# RTT109 Histone acetyltransferase RTT109 in Saccharomyces cerevisiae [Q07794]

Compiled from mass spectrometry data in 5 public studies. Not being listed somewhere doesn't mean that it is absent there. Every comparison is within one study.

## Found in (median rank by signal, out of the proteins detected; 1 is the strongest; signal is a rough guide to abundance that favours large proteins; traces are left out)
• cultured cells — rank 2900 of 4500 (2 studies, 2800 to 2900)

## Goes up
• tunicamycin (4 h) vs untreated — wild-type Saccharomyces cerevisiae cells grown in SCD medium — 1.5x (n=4)
• tunicamycin (4 h) vs untreated, in rpn4 deletion cells — wild-type Saccharomyces cerevisiae cells grown in SCD medium — 1.6x (n=4)
• desiccated and rehydrated soluble fraction vs total lysate — clarified lysate of Saccharomyces cerevisiae BY4742 cells from log-phase culture — 1.6x (n=3)
• oleate vs glucose as carbon source — whole cells of Saccharomyces cerevisiae strain BY4741 — 1.9x (n=4)

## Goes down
• ubc4 deletion vs wild type — exponentially growing Saccharomyces cerevisiae W303 cells in YEPD medium at 25 °C — 1.4x (n=3)